## Nuclear proteome of SMARCC1-knockout human HAP1 cells after 72 h of dTAG-induced SMARCC2 degradation

The BAF chromatin remodelling complex needs one of two paralogous scaffold subunits, SMARCC1 or SMARCC2, to assemble, and cells lacking SMARCC1 depend on SMARCC2. In these near-haploid HAP1 cells SMARCC1 is knocked out and SMARCC2 carries a dTAG knock-in, which lets a small-molecule dTAG ligand direct an E3 ubiquitin ligase to the fusion protein and trigger its destruction. Nuclear extracts from cells treated with the ligand for 72 hours were compared with vehicle-treated cells.

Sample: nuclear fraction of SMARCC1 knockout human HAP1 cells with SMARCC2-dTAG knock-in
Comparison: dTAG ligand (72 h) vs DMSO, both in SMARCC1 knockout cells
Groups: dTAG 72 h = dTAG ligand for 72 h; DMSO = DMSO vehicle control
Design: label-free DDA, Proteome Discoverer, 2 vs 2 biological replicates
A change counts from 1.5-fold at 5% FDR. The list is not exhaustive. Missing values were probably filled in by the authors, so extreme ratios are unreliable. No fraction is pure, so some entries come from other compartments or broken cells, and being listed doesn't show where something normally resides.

Of 2065 proteins compared, none was higher and 1 lower in “dTAG 72 h” than in “DMSO”.

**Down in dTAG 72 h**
SWI/SNF complex subunit SMARCC2 (SMARCC2): 18×, 2/2 agree.

The tagged scaffold SMARCC2 falls about 17-fold, confirming that the ligand removes it efficiently from the nucleus of cells that already lack its paralog. Because both scaffolds are then missing, this background is meant to abolish BAF complex formation altogether.